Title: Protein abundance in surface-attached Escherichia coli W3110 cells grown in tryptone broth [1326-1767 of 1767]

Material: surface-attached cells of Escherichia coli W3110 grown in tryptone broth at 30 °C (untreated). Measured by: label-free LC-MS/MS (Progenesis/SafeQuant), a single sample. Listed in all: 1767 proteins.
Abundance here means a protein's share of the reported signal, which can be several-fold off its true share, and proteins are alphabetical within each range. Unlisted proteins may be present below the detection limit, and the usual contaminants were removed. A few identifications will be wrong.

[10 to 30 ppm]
gene	protein id	protein
aceK	P11071	Isocitrate dehydrogenase kinase/phosphatase
ade	P31441	Adenine deaminase
agaR	P0ACK2	Putative aga operon transcriptional repressor
allR	P0ACN4	HTH-type transcriptional repressor AllR
argD	P18335	Acetylornithine/succinyldiaminopimelate aminotransferase
aroF	P00888	Phospho-2-dehydro-3-deoxyheptonate aldolase, Tyr-sensitive
baeR	P69228	Transcriptional regulatory protein BaeR
bioB	P12996	Biotin synthase
cca	P06961	Multifunctional CCA protein
chbB	P69795	PTS system N,N'-diacetylchitobiose-specific EIIB component
cheZ	P0A9H9	Protein phosphatase CheZ
coaA	P0A6I3	Pantothenate kinase
coaD	P0A6I6	Phosphopantetheine adenylyltransferase
cpxA	P0AE82	Sensor histidine kinase CpxA
cydC	P23886	Glutathione/L-cysteine transport system ATP-binding/permease protein CydC
cydD	P29018	Glutathione/L-cysteine transport system ATP-binding/permease protein CydD
cysM	P16703	Cysteine synthase B
dcuC	P0ABP3	Anaerobic C4-dicarboxylate transporter DcuC
degS	P0AEE3	Serine endoprotease DegS
dgcM	P77302	Diguanylate cyclase DgcM
dgkA	P0ABN1	Diacylglycerol kinase
dicA	P06966	HTH-type transcriptional regulator DicA
dsbD	P36655	Thiol:disulfide interchange protein DsbD
dtd	P0A6M4	D-aminoacyl-tRNA deacylase
envC	P37690	Murein hydrolase activator EnvC
fdnG	P24183	Formate dehydrogenase, nitrate-inducible, major subunit
fliF	P25798	Flagellar M-ring protein
fliG	P0ABZ1	Flagellar motor switch protein FliG
fliN	P15070	Flagellar motor switch protein FliN
folP	P0AC13	Dihydropteroate synthase
frdD	P0A8Q3	Fumarate reductase subunit D
fucO	P0A9S1	Lactaldehyde reductase
glnD	P27249	Bifunctional uridylyltransferase/uridylyl-removing enzyme
glpC	P0A996	Anaerobic glycerol-3-phosphate dehydrogenase subunit C
gltB	P09831	Glutamate synthase [NADPH] large chain
gph	P32662	Phosphoglycolate phosphatase
gsk	P0AEW6	Guanosine-inosine kinase
hemN	P32131	Oxygen-independent coproporphyrinogen III oxidase
hflD	P25746	High frequency lysogenization protein HflD
hha	P0ACE3	Hemolysin expression-modulating protein Hha
hisH	P60595	Imidazole glycerol phosphate synthase subunit HisH
hisP	P07109	Histidine/lysine/arginine/ornithine transport ATP-binding protein HisP
hlyE	P77335	Hemolysin E, chromosomal
hscB	P0A6L9	Co-chaperone protein HscB
hslR	P0ACG8	Heat shock protein 15
hxpA	P77625	Hexitol phosphatase A
hybO	P69741	Hydrogenase-2 small chain
iscX	P0C0L9	Protein IscX
kdpD	P21865	Sensor protein KdpD
lplA	P32099	Lipoate-protein ligase A
lptC	P0ADV9	Lipopolysaccharide export system protein LptC
mdaB	P0AEY5	NADPH:quinone oxidoreductase MdaB
mltB	P41052	Membrane-bound lytic murein transglycosylase B
mocA	Q46810	Molybdenum cofactor cytidylyltransferase
modE	P0A9G8	DNA-binding transcriptional dual regulator ModE
mrcA	P02918	Penicillin-binding protein 1A
mscK	P77338	Mechanosensitive channel MscK
mukF	P60293	Chromosome partition protein MukF
murB	P08373	UDP-N-acetylenolpyruvoylglucosamine reductase
murQ	P76535	N-acetylmuramic acid 6-phosphate etherase
mutL	P23367	DNA mismatch repair protein MutL
nagK	P75959	N-acetyl-D-glucosamine kinase
narP	P31802	Nitrate/nitrite response regulator protein NarP
nrdD	P28903	Anaerobic ribonucleoside-triphosphate reductase
panD	P0A790	Aspartate 1-decarboxylase
pdxY	P77150	Pyridoxal kinase PdxY
pmrD	P37590	Signal transduction protein PmrD
preA	P25889	NAD-dependent dihydropyrimidine dehydrogenase subunit PreA
prlF	P15373	Antitoxin PrlF
purK	P09029	N5-carboxyaminoimidazole ribonucleotide synthase
queA	P0A7F9	S-adenosylmethionine:tRNA ribosyltransferase-isomerase
rarA	P0AAZ4	Replication-associated recombination protein A
rbsA	P04983	Ribose import ATP-binding protein RbsA
rbsD	P04982	D-ribose pyranase
recR	P0A7H6	Recombination protein RecR
recX	P33596	Regulatory protein RecX
rihA	P41409	Pyrimidine-specific ribonucleoside hydrolase RihA
rlmF	P75782	Ribosomal RNA large subunit methyltransferase F
rlmM	P0ADR6	Ribosomal RNA large subunit methyltransferase M
rnpA	P0A7Y8	Ribonuclease P protein component
rsfS	P0AAT6	Ribosomal silencing factor RsfS
sdaC	P0AAD6	Serine transporter SdaC
speG	P0A951	Spermidine N(1)-acetyltransferase
tamB	P39321	Translocation and assembly module subunit TamB
tdcG	P42630	L-serine dehydratase TdcG
tesA	P0ADA1	Thioesterase 1/protease 1/lysophospholipase L1
tmk	P0A720	Thymidylate kinase
tolQ	P0ABU9	Tol-Pal system protein TolQ
tonB	P02929	Protein TonB
trmD	P0A873	tRNA (guanine-N(1)-)-methyltransferase
trpC	P00909	Tryptophan biosynthesis protein TrpCF
tsaD	P05852	tRNA N6-adenosine threonylcarbamoyltransferase
ttcA	P76055	tRNA-cytidine(32) 2-sulfurtransferase
tyrR	P07604	HTH-type transcriptional regulatory protein TyrR
ubiB	P0A6A0	Probable protein kinase UbiB
ubiI	P25535	2-octaprenylphenol hydroxylase
ubiJ	P0ADP7	Ubiquinone biosynthesis accessory factor UbiJ
uhpA	P0AGA6	Transcriptional regulatory protein UhpA
wecG	P27836	UDP-N-acetyl-D-mannosaminuronic acid transferase
xdhA	Q46799	Putative xanthine dehydrogenase molybdenum-binding subunit XdhA
yaiL	P51024	Uncharacterized protein YaiL
ybiX	P75779	PKHD-type hydroxylase YbiX
yccF	P0AB12	Inner membrane protein YccF
ycdX	P75914	Probable phosphatase YcdX
yceM	P75931	Putative oxidoreductase YceM
yciT	P76034	Uncharacterized HTH-type transcriptional regulator YciT
ydcH	P0ACW6	Uncharacterized protein YdcH
ydcY	P64455	Uncharacterized protein YdcY
yddH	P76121	Uncharacterized protein YddH
ydeJ	P31131	Protein YdeJ
yfcG	P77526	Disulfide-bond oxidoreductase YfcG
ygeA	P03813	Broad specificity amino-acid racemase YgeA
yhaJ	P67660	Probable HTH-type transcriptional regulator YhaJ
yiaD	P37665	Probable lipoprotein YiaD
yieP	P31475	Uncharacterized HTH-type transcriptional regulator YieP
yigB	P0ADP0	5-amino-6-(5-phospho-D-ribitylamino)uracil phosphatase YigB
yjbD	P32685	Uncharacterized protein YjbD
yjjA	P18390	Uncharacterized protein YjjA
ynfE	P77374	Putative dimethyl sulfoxide reductase chain YnfE
ypeA	P76539	Acetyltransferase YpeA
ypfH	P76561	Esterase YpfH
yqeF	Q46939	Probable acetyl-CoA acetyltransferase
yqjC	P42616	Protein YqjC
yqjE	P64585	Inner membrane protein YqjE
yraR	P45469	Putative NAD(P)-binding protein YraR
yrdA	P0A9W9	Protein YrdA
znuA	P39172	High-affinity zinc uptake system protein ZnuA

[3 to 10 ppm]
gene	protein id	name
aas	P31119	Bifunctional protein Aas
aer	P50466	Aerotaxis receptor
alaA	P0A959	Glutamate-pyruvate aminotransferase AlaA
amiC	P63883	N-acetylmuramoyl-L-alanine amidase AmiC
ampD	P13016	1,6-anhydro-N-acetylmuramyl-L-alanine amidase AmpD
ampE	P0AE14	Protein AmpE
anmK	P77570	Anhydro-N-acetylmuramic acid kinase
apaH	P05637	Bis(5'-nucleosyl)-tetraphosphatase [symmetrical]
aroD	P05194	3-dehydroquinate dehydratase
aroH	P00887	Phospho-2-dehydro-3-deoxyheptonate aldolase, Trp-sensitive
aroM	P0AE28	Protein AroM
bioD2	P0A6E9	ATP-dependent dethiobiotin synthetase BioD 2
bisC	P20099	Biotin sulfoxide reductase
bsmA	P39297	Lipoprotein BsmA
cfa	P0A9H7	Cyclopropane-fatty-acyl-phospholipid synthase
clsC	P75919	Cardiolipin synthase C
cmoA	P76290	Carboxy-S-adenosyl-L-methionine synthase
coaE	P0A6I9	Dephospho-CoA kinase
csqR	P32144	HTH-type transcriptional repressor CsqR
cutC	P67826	PF03932 family protein CutC
cysG	P0AEA8	Siroheme synthase
cysN	P23845	Sulfate adenylyltransferase subunit 1
dacB	P24228	D-alanyl-D-alanine carboxypeptidase DacB
dapE	P0AED7	Succinyl-diaminopimelate desuccinylase
dcuB	P0ABN9	Anaerobic C4-dicarboxylate transporter DcuB
dgoR	P31460	Galactonate operon transcriptional repressor
diaA	P66817	DnaA initiator-associating protein DiaA
dinD	P23840	DNA damage-inducible protein D
dinG	P27296	ATP-dependent DNA helicase DinG
djlA	P31680	Co-chaperone protein DjlA
dkgB	P30863	Methylglyoxal reductase DkgB
dnaT	P0A8J2	Replication restart protein DnaT
dxr	P45568	1-deoxy-D-xylulose 5-phosphate reductoisomerase
edd	P0ADF6	Phosphogluconate dehydratase
entC	P0AEJ2	Isochorismate synthase EntC
entH	P0A8Y8	Proofreading thioesterase EntH
epmA	P0A8N7	Elongation factor P--(R)-beta-lysine ligase
eptC	P0CB39	Phosphoethanolamine transferase EptC
fecB	P15028	Fe(3+) dicitrate-binding periplasmic protein FecB
fimC	P31697	Chaperone protein FimC
fldB	P0ABY4	Flavodoxin 2
flgE	P75937	Flagellar hook protein FlgE
flgG	P0ABX5	Flagellar basal-body rod protein FlgG
fliA	P0AEM6	RNA polymerase sigma factor FliA
folB	P0AC16	Dihydroneopterin aldolase
frdC	P0A8Q0	Fumarate reductase subunit C
fruK	P0AEW9	1-phosphofructokinase
fumD	P0ACX5	Fumarase D
galT	P09148	Galactose-1-phosphate uridylyltransferase
gcvA	P0A9F6	Glycine cleavage system transcriptional activator
glnG	P0AFB8	DNA-binding transcriptional regulator NtrC
glxK	P77364	Glycerate 3-kinase
gmhB	P63228	D-glycero-beta-D-manno-heptose-1,7-bisphosphate 7-phosphatase
gppA	P25552	Guanosine-5'-triphosphate,3'-diphosphate pyrophosphatase
hemD	P09126	Uroporphyrinogen-III synthase
hemW	P52062	Heme chaperone HemW
hexR	P46118	HTH-type transcriptional regulator HexR
holC	P28905	DNA polymerase III subunit chi
hsdS	P05719	Type I restriction enzyme EcoKI specificity subunit
hslJ	P52644	Heat shock protein HslJ
hyaA	P69739	Hydrogenase-1 small chain
hybA	P0AAJ8	Hydrogenase-2 operon protein HybA
hypE	P24193	Carbamoyl dehydratase HypE
ilvA	P04968	L-threonine dehydratase biosynthetic IlvA
iscA	P0AAC8	Iron-binding protein IscA
ispE	P62615	4-diphosphocytidyl-2-C-methyl-D-erythritol kinase
kefC	P03819	Glutathione-regulated potassium-efflux system protein KefC
kgtP	P0AEX3	Alpha-ketoglutarate permease
lacI	P03023	Lactose operon repressor
lapB	P0AB58	Lipopolysaccharide assembly protein B
ldcA	P76008	Murein tetrapeptide carboxypeptidase
leuA	P09151	2-isopropylmalate synthase
leuC	P0A6A6	3-isopropylmalate dehydratase large subunit
lipB	P60720	Octanoyltransferase
lnt	P23930	Apolipoprotein N-acyltransferase
lolC	P0ADC3	Lipoprotein-releasing system transmembrane protein LolC
lpxK	P27300	Tetraacyldisaccharide 4'-kinase
lpxL	P0ACV0	Lipid A biosynthesis lauroyltransferase
lsrG	P64461	(4S)-4-hydroxy-5-phosphonooxypentane-2,3-dione isomerase
lysA	P00861	Diaminopimelate decarboxylase
macA	P75830	Macrolide export protein MacA
malF	P02916	Maltose/maltodextrin transport system permease protein MalF
malT	P06993	HTH-type transcriptional regulator MalT
mdtE	P37636	Multidrug resistance protein MdtE
mdtK	P37340	Multidrug resistance protein MdtK
metB	P00935	Cystathionine gamma-synthase
metN	P30750	Methionine import ATP-binding protein MetN
mhpR	P77569	DNA-binding transcriptional activator MhpR
miaA	P16384	tRNA dimethylallyltransferase
mlc	P50456	DNA-binding transcriptional repressor Mlc
mnaT	P76112	L-amino acid N-acyltransferase MnaT
mntR	P0A9F1	Transcriptional regulator MntR
moaE	P30749	Molybdopterin synthase catalytic subunit
mobA	P32173	Molybdenum cofactor guanylyltransferase
mpaA	P0ACV6	Murein peptide amidase A
mprA	P0ACR9	Transcriptional repressor MprA
mraY	P0A6W3	Phospho-N-acetylmuramoyl-pentapeptide-transferase
mraZ	P22186	Transcriptional regulator MraZ
mrdB	P0ABG7	Peptidoglycan glycosyltransferase MrdB
mrr	P24202	Type IV methyl-directed restriction enzyme EcoKMrr
mscM	P39285	Miniconductance mechanosensitive channel MscM
murI	P22634	Glutamate racemase
nanK	P45425	N-acetylmannosamine kinase
nanM	P39371	N-acetylneuraminate epimerase
nanY	P39353	2,7-anhydro-N-acetylneuraminate hydratase
napA	P33937	Periplasmic nitrate reductase
nfo	P0A6C1	Endonuclease 4
nhaB	P0AFA7	Na(+)/H(+) antiporter NhaB
nlpI	P0AFB1	Lipoprotein NlpI
nrdE	P39452	Ribonucleoside-diphosphate reductase 2 subunit alpha
nsrR	P0AF63	HTH-type transcriptional repressor NsrR
nudJ	P0AEI6	Phosphatase NudJ
nudK	P37128	GDP-mannose pyrophosphatase
nuoM	P0AFE8	NADH-quinone oxidoreductase subunit M
pabC	P28305	Aminodeoxychorismate lyase
paeA	P0AE45	Polyamine export protein
paoB	P77324	Aldehyde oxidoreductase FAD-binding subunit PaoB
paoC	P77489	Aldehyde oxidoreductase molybdenum-binding subunit PaoC
pdeB	P77473	Probable cyclic di-GMP phosphodiesterase PdeB
pdxA	P19624	4-hydroxythreonine-4-phosphate dehydrogenase
phnO	P16691	Aminoalkylphosphonate N-acetyltransferase
phoB	P0AFJ5	Phosphate regulon transcriptional regulatory protein PhoB
plsC	P26647	1-acyl-sn-glycerol-3-phosphate acyltransferase
pncB	P18133	Nicotinate phosphoribosyltransferase
ppx	P0AFL6	Exopolyphosphatase
pqqU	P76115	Pyrroloquinoline quinone transporter
prkB	P0AEX5	Probable phosphoribulokinase
prmA	P0A8T1	Ribosomal protein L11 methyltransferase
ptrA	P05458	Protease 3
ptrB	P24555	Protease 2
puuD	P76038	Gamma-glutamyl-gamma-aminobutyrate hydrolase PuuD
puuE	P50457	4-aminobutyrate aminotransferase PuuE
queD	P65870	6-carboxy-5,6,7,8-tetrahydropterin synthase
radA	P24554	DNA repair protein RadA
rbbA	P37624	Ribosome-associated ATPase
rbn	P0A8V0	Ribonuclease BN
rfaH	P0AFW0	Transcription antitermination protein RfaH
rffH	P61887	Glucose-1-phosphate thymidylyltransferase 2
rihC	P22564	Non-specific ribonucleoside hydrolase RihC
rimL	P13857	Ribosomal-protein-serine acetyltransferase
rlmG	P42596	Ribosomal RNA large subunit methyltransferase G
rlmI	P75876	Ribosomal RNA large subunit methyltransferase I
rnt	P30014	Ribonuclease T
rpiR	P0ACS7	HTH-type transcriptional regulator RpiR
rseP	P0AEH1	Regulator of sigma-E protease RseP
rsmG	P0A6U5	Ribosomal RNA small subunit methyltransferase G
rsmJ	P68567	Ribosomal RNA small subunit methyltransferase J
rssA	P0AFR0	NTE family protein RssA
rsxG	P77285	Ion-translocating oxidoreductase complex subunit G
sbp	P0AG78	Sulfate-binding protein
sdaB	P30744	L-serine dehydratase 2
speC	P21169	Constitutive ornithine decarboxylase
srkA	P0C0K3	Stress response kinase A
sseB	P0AFZ1	Protein SseB
tag	P05100	DNA-3-methyladenine glycosylase 1
tamA	P0ADE4	Translocation and assembly module subunit TamA
tatC	P69423	Sec-independent protein translocase protein TatC
tdcB	P0AGF6	L-threonine dehydratase catabolic TdcB
tdcD	P11868	Propionate kinase
thrB	P00547	Homoserine kinase
tolA	P19934	Tol-Pal system protein TolA
treR	P36673	HTH-type transcriptional regulator TreR
trmH	P0AGJ2	tRNA (guanosine(18)-2'-O)-methyltransferase
trmL	P0AGJ7	tRNA (cytidine(34)-2'-O)-methyltransferase
trpR	P0A881	Trp operon repressor
truA	P07649	tRNA pseudouridine synthase A
truB	P60340	tRNA pseudouridine synthase B
trxC	P0AGG4	Thioredoxin 2
tsaB	P76256	tRNA threonylcarbamoyladenosine biosynthesis protein TsaB
tusE	P0AB18	Sulfurtransferase TusE
ung	P12295	Uracil-DNA glycosylase
waaG	P25740	Lipopolysaccharide glucosyltransferase WaaG
xseA	P04994	Exodeoxyribonuclease 7 large subunit
xylA	P00944	Xylose isomerase
xylB	P09099	Xylulose kinase
yacL	P0A8E5	UPF0231 protein YacL
yaeQ	P0AA97	Uncharacterized protein YaeQ
yafC	P30864	Uncharacterized HTH-type transcriptional regulator YafC
yagE	P75682	Putative 2-dehydro-3-deoxy-D-gluconate aldolase YagE
yagF	P77596	D-xylonate dehydratase YagF
yagU	P0AAA1	Inner membrane protein YagU
ybfF	P75736	Esterase YbfF
ycbB	P22525	Probable L,D-transpeptidase YcbB
ycbJ	P0AB03	Uncharacterized protein YcbJ
ycfH	P0AFQ7	Uncharacterized metal-dependent hydrolase YcfH
ycfL	P75946	Uncharacterized protein YcfL
ycgL	P0AB43	Protein YcgL
ycgR	P76010	Flagellar brake protein YcgR
yciA	P0A8Z0	Acyl-CoA thioester hydrolase YciA
yciH	P08245	Uncharacterized protein YciH
ycjY	P76049	Uncharacterized protein YcjY
ydbL	P76076	Probable chaperone-like protein YdbL
yddE	P37757	Uncharacterized isomerase YddE
ydhS	P77148	Uncharacterized protein YdhS
ydhV	P76192	Uncharacterized oxidoreductase YdhV
ydiY	P76206	Uncharacterized protein YdiY
yedI	P46125	Inner membrane protein YedI
yehS	P33355	Uncharacterized protein YehS
yehX	P33360	Glycine betaine uptake system ATP-binding protein YehX
yeiR	P33030	Zinc chaperone YeiR
yejA	P33913	Uncharacterized protein YejA
yfbR	P76491	5'-deoxynucleotidase YfbR
ygeR	Q46798	Uncharacterized lipoprotein YgeR
yhdE	P25536	dTTP/UTP pyrophosphatase
yhhM	P37615	Uncharacterized protein YhhM
yiaJ	P37671	DNA-binding transcriptional repressor YiaJ
yjbB	P0AF43	Putative inorganic phosphate export protein YjbB
yjbQ	P0AF48	UPF0047 protein YjbQ
yjjX	P39411	Inosine/xanthosine triphosphatase
ynfF	P77783	Probable dimethyl sulfoxide reductase chain YnfF
ynfG	P0AAJ1	Probable anaerobic dimethyl sulfoxide reductase chain YnfG
yobH	Q2MB16	Uncharacterized protein YobH
yodC	P64517	Uncharacterized protein YodC
ypdB	P0AE39	Transcriptional regulatory protein YpdB
yqaB	P77475	Fructose-1-phosphate phosphatase YqaB
yqgF	P0A8I1	Putative pre-16S rRNA nuclease
yrfF	P45800	Putative membrane protein IgaA homolog
zapE	P64612	Cell division protein ZapE

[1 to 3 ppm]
gene name	protein id	description
alr	P0A6B4	Alanine racemase, biosynthetic
atoC	Q06065	Regulatory protein AtoC
avtA	P09053	Valine--pyruvate aminotransferase
bioH	P13001	Pimeloyl-[acyl-carrier protein] methyl ester esterase
birA	P06709	Bifunctional ligase/repressor BirA
cadC	P23890	Transcriptional activator CadC
cheB	P07330	Protein-glutamate methylesterase/protein-glutamine glutaminase
cysD	P21156	Sulfate adenylyltransferase subunit 2
cytR	P0ACN7	HTH-type transcriptional repressor CytR
dinI	P0ABR1	DNA damage-inducible protein I
dnaE	P10443	DNA polymerase III subunit alpha
dnaG	P0ABS5	DNA primase
ebgR	P06846	HTH-type transcriptional regulator EbgR
fdhF	P07658	Formate dehydrogenase H
fetA	P77279	Probable iron export ATP-binding protein FetA
fetB	P77307	Probable iron export permease protein FetB
fsaB	P32669	Fructose-6-phosphate aldolase 2
ftsK	P46889	DNA translocase FtsK
galR	P03024	HTH-type transcriptional regulator GalR
glcD	P0AEP9	Glycolate oxidase subunit GlcD
glcE	P52073	Glycolate oxidase subunit GlcE
glcF	P52074	Glycolate oxidase iron-sulfur subunit
glrR	P0AFU4	Transcriptional regulatory protein GlrR
gudD	P0AES2	Glucarate dehydratase
hsdR	P08956	Type I restriction enzyme EcoKI endonuclease subunit
htrL	P25666	Protein HtrL
hyuA	Q46806	D-phenylhydantoinase
iclR	P16528	Transcriptional repressor IclR
kup	P63183	Low affinity potassium transport system protein Kup
mioC	P03817	Protein MioC
mlaE	P64606	Intermembrane phospholipid transport system permease protein MlaE
mobB	P32125	Molybdopterin-guanine dinucleotide biosynthesis adapter protein
nikA	P33590	Nickel-binding periplasmic protein
paaK	P76085	Phenylacetate-coenzyme A ligase
pdeK	P37649	Probable cyclic di-GMP phosphodiesterase PdeK
phoQ	P23837	Sensor protein PhoQ
phrB	P00914	Deoxyribodipyrimidine photo-lyase
pldB	P07000	Lysophospholipase L2
polB	P21189	DNA polymerase II
puuC	P23883	NADP/NAD-dependent aldehyde dehydrogenase PuuC
rlmA	P36999	23S rRNA (guanine(745)-N(1))-methyltransferase
rlmE	P0C0R7	Ribosomal RNA large subunit methyltransferase E
rnhB	P10442	Ribonuclease HII
rsmD	P0ADX9	Ribosomal RNA small subunit methyltransferase D
sbcB	P04995	Exodeoxyribonuclease I
slmA	P0C093	Nucleoid occlusion factor SlmA
tap	P07018	Methyl-accepting chemotaxis protein IV
tatD	P27859	3'-5' ssDNA/RNA exonuclease TatD
tdcC	P0AAD8	Threonine/serine transporter TdcC
treB	P36672	PTS system trehalose-specific EIIBC component
treC	P28904	Trehalose-6-phosphate hydrolase
treF	P62601	Cytoplasmic trehalase
tusA	P0A890	Sulfur carrier protein TusA
tyrA	P07023	T-protein
ubiC	P26602	Chorismate pyruvate-lyase
waaB	P27127	Lipopolysaccharide 1,6-galactosyltransferase
waaS	P27126	Lipopolysaccharide core biosynthesis protein WaaS
waaU	P27242	Putative lipopolysaccharide heptosyltransferase 4
yagH	P77713	Putative beta-xylosidase
yahJ	P77554	Uncharacterized protein YahJ
ybbA	P0A9T8	Uncharacterized ABC transporter ATP-binding protein YbbA
ybbP	P77504	Uncharacterized ABC transporter permease YbbP
ybgA	P24252	Uncharacterized protein YbgA
ybiO	P75783	Moderate conductance mechanosensitive channel YbiO
yeiG	P33018	S-formylglutathione hydrolase YeiG
yiaG	P0A9V5	Uncharacterized HTH-type transcriptional regulator YiaG
yibA	P0ADK6	Protein YibA
yicN	P0ADL3	Uncharacterized protein YicN
yjgM	P39337	Uncharacterized N-acetyltransferase YjgM
yjiM	P39384	Putative dehydratase subunit YjiM
yqjI	P64588	Transcriptional regulator YqjI
zntR	P0ACS5	HTH-type transcriptional regulator ZntR

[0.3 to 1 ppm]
gene	accession	description
btsR	P0AFT5	Transcriptional regulatory protein BtsR
flgF	P75938	Flagellar basal-body rod protein FlgF
fliM	P06974	Flagellar motor switch protein FliM
glcC	P0ACL5	Glc operon transcriptional activator
hybD	P37182	Hydrogenase 2 maturation protease
hypD	P24192	Hydrogenase maturation factor HypD
mdtF	P37637	Multidrug resistance protein MdtF
mutM	P05523	Formamidopyrimidine-DNA glycosylase
pdeR	P77334	Cyclic di-GMP phosphodiesterase PdeR
puuA	P78061	Gamma-glutamylputrescine synthetase PuuA
recN	P05824	DNA repair protein RecN
rlhA	P76104	23S rRNA 5-hydroxycytidine C2501 synthase
srlB	P05706	PTS system glucitol/sorbitol-specific EIIA component
stpA	P0ACG1	DNA-binding protein StpA
uacR	Q46802	Putative uric acid sigma-54-dependent transcriptional regulator UacR
waaJ	P27129	Lipopolysaccharide 1,2-glucosyltransferase
yeeA	P33011	Inner membrane protein YeeA
yegR	P76406	Uncharacterized protein YegR
yhcN	P64614	Uncharacterized protein YhcN
yjhG	P39358	D-xylonate dehydratase YjhG

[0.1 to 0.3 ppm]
gene	protein id	name
flxA	P77609	Protein FlxA
uacF	Q46820	Putative oxidoreductase UacF
ulaB	P69822	Ascorbate-specific PTS system EIIB component
ymfJ	P75973	Uncharacterized protein YmfJ

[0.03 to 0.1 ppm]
symbol	protein id	description
yieE	P0ADM8	Uncharacterized protein YieE